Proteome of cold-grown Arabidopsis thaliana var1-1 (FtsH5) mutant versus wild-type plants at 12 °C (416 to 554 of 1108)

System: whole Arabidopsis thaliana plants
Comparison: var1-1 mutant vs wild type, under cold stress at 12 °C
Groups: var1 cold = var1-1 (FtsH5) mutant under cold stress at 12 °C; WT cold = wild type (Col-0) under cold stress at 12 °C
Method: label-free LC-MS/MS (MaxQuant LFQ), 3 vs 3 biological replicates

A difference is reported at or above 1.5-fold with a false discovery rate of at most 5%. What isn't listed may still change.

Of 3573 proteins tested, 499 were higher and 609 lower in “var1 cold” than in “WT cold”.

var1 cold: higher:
gene	protein	fold change	same direction in	q
CYP83B1	Cytochrome P450 83B1	2.7×	3/3	0.0004
EXL2	Protein EXORDIUM-like 2	2.7×	2/2	0.02
At5g20400	2-oxoglutarate (2OG) and Fe(II)-dependent oxygenase superfamily protein	2.7×	3/3	0.001
TBL37	Protein trichome birefringence-like 37	2.7×	2/2	0.04
MNS1	Mannosyl-oligosaccharide 1,2-alpha-mannosidase MNS1	2.7×	2/2	0.02
ALAAT1	Alanine aminotransferase 1, mitochondrial	2.7×	3/3	5e-05
At5g17000	2-alkenal reductase [NAD(P)(+)]	2.7×	3/3	0.0008
At1g65820	Glutathione S-transferase 3, mitochondrial	2.7×	3/3	0.002
FSD1	Superoxide dismutase [Fe] 1, chloroplastic	2.7×	3/3	0.0002
At2g29340	Tropinone reductase homolog At2g29340	2.7×	3/3	0.003
At1g33610	Leucine-rich repeat (LRR) family protein	2.7×	3/3	0.004
P4H5	Prolyl 4-hydroxylase 5	2.7×	2/2	0.007
At5g63680	Pyruvate kinase	2.6×	2/2	0.03
CYP71B5	Cytochrome P450 71B5	2.6×	3/3	0.02
ECI2	Enoyl-CoA delta isomerase 2, peroxisomal	2.6×	3/3	0.007
PICC	Early endosome antigen	2.6×	3/3	0.03
D2HGDH	D-2-hydroxyglutarate dehydrogenase, mitochondrial	2.6×	3/3	0.007
PGIP1	Polygalacturonase inhibitor 1	2.6×	3/3	0.0007
CRRSP55	Cysteine-rich repeat secretory protein 55	2.6×	3/3	0.03
At1g07040	2-oxoadipate dioxygenase/decarboxylase, chloroplastic	2.6×	3/3	0.05
At4g16260	Probable glucan endo-1,3-beta-glucosidase At4g16260	2.6×	3/3	0.0009
XYLA	Xylose isomerase	2.6×	3/3	0.0005
At1g04970	Putative BPI/LBP family protein At1g04970	2.6×	2/2	0.03
MIK2	MDIS1-interacting receptor like kinase 2	2.6×	3/3	0.002
RHIP1	RGS1-HXK1-interacting protein 1	2.6×	2/2	0.02
CYS6	Cysteine proteinase inhibitor 6	2.5×	3/3	0.006
NDB2	External alternative NAD(P)H-ubiquinone oxidoreductase B2, mitochondrial	2.5×	3/3	0.02
At1g03030	At1g03030	2.5×	3/3	0.008
GLTP1	Glycolipid transfer protein 1	2.5×	3/3	0.01
RH39	DEAD-box ATP-dependent RNA helicase 39	2.5×	3/3	0.01
HSP90-7	Endoplasmin homolog	2.5×	3/3	0.02
AXR1	NEDD8-activating enzyme E1 regulatory subunit AXR1	2.5×	3/3	0.008
LON1	Lon protease homolog 1, mitochondrial	2.5×	3/3	0.005
APS4	ATP sulfurylase 4, chloroplastic	2.5×	3/3	0.003
SDR4	Short-chain dehydrogenase reductase 4	2.5×	2/2	0.03
SOUL-1	SOUL heme-binding family protein	2.5×	3/3	0.001
CYP71B26	Cytochrome P450 71B26	2.5×	3/3	0.01
NIT1	Nitrilase 1	2.4×	3/3	7e-05
CYP84A1	Cytochrome P450 84A1	2.4×	3/3	0.006
At3g28300/At3g28290	UPF0496 protein At3g28300	2.4×	3/3	0.01
LTA3	Dihydrolipoyllysine-residue acetyltransferase component 1 of pyruvate dehydrogenase complex, mitochondrial	2.4×	3/3	0.0007
LACS7	Long chain acyl-CoA synthetase 7, peroxisomal	2.4×	3/3	0.005
RH26	DEAD-box ATP-dependent RNA helicase 26	2.4×	3/3	0.001
RH22	DEAD-box ATP-dependent RNA helicase 22	2.4×	3/3	0.01
IDH6	Isocitrate dehydrogenase [NAD] catalytic subunit 6, mitochondrial	2.4×	3/3	0.02
STL2P	SEC12-like protein 2	2.4×	3/3	0.01
AATP1	ADP,ATP carrier protein 1, chloroplastic	2.4×	3/3	0.03
PUB1	Probable ubiquitin conjugation factor E4	2.4×	3/3	0.003
GLPK	Glycerol kinase	2.4×	3/3	0.001
At4g01870	TolB protein-like protein	2.4×	3/3	0.0001
PRXIIF	Peroxiredoxin-2F, mitochondrial	2.4×	3/3	0.0007
PAO	Pheophorbide a oxygenase, chloroplastic	2.4×	3/3	0.001
At5g16450	Putative 4-hydroxy-4-methyl-2-oxoglutarate aldolase 2	2.4×	3/3	0.009
IOS1	LRR receptor-like serine/threonine-protein kinase IOS1	2.4×	3/3	0.005
MSRB3	Peptide methionine sulfoxide reductase B3	2.4×	3/3	0.05
PER37	Peroxidase 37	2.4×	3/3	0.002
SEC23D	Protein transport protein SEC23 D	2.4×	2/2	0.04
FAD-OXR	Berberine bridge enzyme-like 22	2.4×	3/3	0.002
CXE4	Probable carboxylesterase 4, mitochondrial	2.4×	3/3	0.02
ISS1	Aromatic aminotransferase ISS1	2.4×	3/3	0.0008
At1g18070	Eukaryotic peptide chain release factor GTP-binding subunit	2.4×	3/3	0.03
SEC24C	Protein transport protein SEC24 C	2.3×	3/3	0.009
At2g37690	phosphoribosylaminoimidazole carboxylase	2.3×	3/3	0.0008
SAC9	Probable phosphoinositide phosphatase SAC9	2.3×	3/3	0.02
HS1	Stress-response A/B barrel domain-containing protein HS1	2.3×	3/3	0.03
HDT1	Histone deacetylase HDT1	2.3×	3/3	0.008
LAP3	Leucine aminopeptidase 3, chloroplastic	2.3×	3/3	0.03
RPP5	Disease resistance protein RPP5	2.3×	3/3	0.005
HDA15	Histone deacetylase 15	2.3×	3/3	0.01
At2g27730	Uncharacterized protein At2g27730, mitochondrial	2.3×	3/3	0.006

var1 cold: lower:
gene name	name	fold change	same direction in	q
DIT1	Dicarboxylate transporter 1, chloroplastic	3.6×	3/3	0.002
ASN3	Asparagine synthetase [glutamine-hydrolyzing] 3	3.5×	2/2	0.003
TL17	Thylakoid lumenal 17.4 kDa protein, chloroplastic	3.5×	3/3	2e-05
At3g55800	Sedoheptulose-1,7-bisphosphatase, chloroplastic	3.5×	3/3	1e-05
CURT1B	Protein CURVATURE THYLAKOID 1B, chloroplastic	3.5×	3/3	0.0001
F18O21_250	Potassium transporter	3.5×	3/3	0.0007
HPR	Glycerate dehydrogenase HPR, peroxisomal	3.4×	3/3	2e-05
At2g43590	Endochitinase At2g43590	3.4×	3/3	0.0004
SRP19	Signal recognition particle 19 kDa protein	3.4×	2/2	0.03
RPS1	Small ribosomal subunit protein bS1c	3.4×	3/3	2e-05
At2g36145	Expressed protein	3.4×	3/3	0.0005
PDCB1	PLASMODESMATA CALLOSE-BINDING PROTEIN 1	3.4×	2/2	0.004
PER44	Peroxidase 44	3.4×	3/3	0.001
ycf4	Photosystem I assembly protein Ycf4	3.4×	3/3	0.0006
NMT2	Phosphoethanolamine N-methyltransferase 2	3.4×	2/2	0.02
At5g35170	Adenylate kinase 5, chloroplastic	3.3×	3/3	0.02
PSBO1	Oxygen-evolving enhancer protein 1-1, chloroplastic	3.3×	3/3	7e-05
rpl16	Large ribosomal subunit protein uL16c	3.3×	3/3	9e-05
RPS6	Small ribosomal subunit protein bS6c	3.3×	3/3	0.002
JAL33	Jacalin-related lectin 33	3.3×	3/3	0.0009
GASA4	Gibberellin-regulated protein 4	3.3×	3/3	0.0002
ABC1K8	Protein ACTIVITY OF BC1 COMPLEX KINASE 8, chloroplastic	3.3×	3/3	0.002
rps14	Small ribosomal subunit protein uS14c	3.3×	3/3	0.005
SCY1	Preprotein translocase subunit SCY1, chloroplastic	3.3×	2/2	0.04
At1g09310	T31J12.3 protein	3.2×	3/3	0.0002
THIC	Phosphomethylpyrimidine synthase, chloroplastic	3.2×	3/3	0.001
LACS1	Long chain acyl-CoA synthetase 1	3.2×	3/3	0.01
LFNR2	Ferredoxin--NADP reductase, leaf isozyme 2, chloroplastic	3.2×	3/3	4e-05
RPL31	Large ribosomal subunit protein bL31c	3.2×	3/3	0.0007
CSP41A	Chloroplast stem-loop binding protein of 41 kDa a, chloroplastic	3.2×	3/3	3e-05
STR9	Rhodanese-like domain-containing protein 9, chloroplastic	3.2×	2/2	0.05
GGH2	Gamma-glutamyl hydrolase 2	3.2×	2/2	0.007
RPL10	Large ribosomal subunit protein uL10c	3.1×	3/3	0.0004
CBP1	At2g28790	3.1×	3/3	0.0005
PMDH2	Malate dehydrogenase 2, peroxisomal	3.1×	3/3	8e-05
rpl2-A	Large ribosomal subunit protein uL2cz/uL2cy	3.1×	3/3	5e-05
rps7-A	Small ribosomal subunit protein uS7cz/uS7cy	3.1×	3/3	3e-05
IQD28	Protein IQ-DOMAIN 28	3.1×	2/2	0.01
RPS20	Small ribosomal subunit protein bS20c	3.1×	3/3	0.0001
MNJ8.18	AT5g37360/MNJ8_150	3.1×	3/3	0.006
ACD321	Alpha-crystallin domain 32.1	3.1×	3/3	0.001
rps5	Small ribosomal subunit protein uS5c	3.1×	3/3	4e-05
RPS16-1	Small ribosomal subunit protein bS16cy	3.1×	3/3	0.0003
OFUT15	O-fucosyltransferase 15	3×	2/2	0.01
RCA	Ribulose bisphosphate carboxylase/oxygenase activase, chloroplastic	3×	3/3	6e-05
At1g31850	Probable methyltransferase PMT20	3×	2/2	0.007
At1g68590/At5g15760	Small ribosomal subunit protein cS23z	3×	3/3	0.001
APXT	L-ascorbate peroxidase T, chloroplastic	3×	3/3	0.002
CAC3	Acetyl-coenzyme A carboxylase carboxyl transferase subunit alpha, chloroplastic	3×	3/3	0.006
CLD1	Alpha/beta-Hydrolases superfamily protein	3×	3/3	0.005
CSD1	Superoxide dismutase [Cu-Zn] 1	3×	3/3	0.005
At1g29660	GDSL esterase/lipase At1g29660	3×	3/3	0.003
rpl33	Large ribosomal subunit protein bL33c	3×	3/3	0.004
At4g30140	GDSL esterase/lipase At4g30140	2.9×	2/2	0.003
PGLP1A/PGLP1B	Phosphoglycolate phosphatase 1A, chloroplastic	2.9×	3/3	7e-05
CFBP1	Fructose-1,6-bisphosphatase 1, chloroplastic	2.9×	3/3	3e-05
SKS6	SKU5-similar 6	2.9×	3/3	0.002
At1g54780	UPF0603 protein At1g54780, chloroplastic	2.9×	3/3	0.0002
UGD4	UDP-glucose 6-dehydrogenase 4	2.9×	2/2	0.006
RPL9	Large ribosomal subunit protein bL9c	2.9×	3/3	0.0001
rps4	Small ribosomal subunit protein uS4c	2.9×	3/3	0.0002
MFL1	Protein MITOFERRINLIKE 1, chloroplastic	2.9×	2/2	0.005
STR11	Rhodanese-like domain-containing protein 11, chloroplastic	2.8×	3/3	0.003
CAO	Signal recognition particle 43 kDa protein, chloroplastic	2.8×	3/3	0.0003
RPL18	Large ribosomal subunit protein uL18c	2.8×	3/3	0.0002
At1g64760	Glucan endo-1,3-beta-glucosidase 8	2.8×	2/2	0.01
rps15	Small ribosomal subunit protein uS15c	2.8×	3/3	0.001
GSTU13	Glutathione S-transferase U13	2.8×	2/2	0.02
ALDH3F1	Aldehyde dehydrogenase family 3 member F1	2.8×	3/3	0.006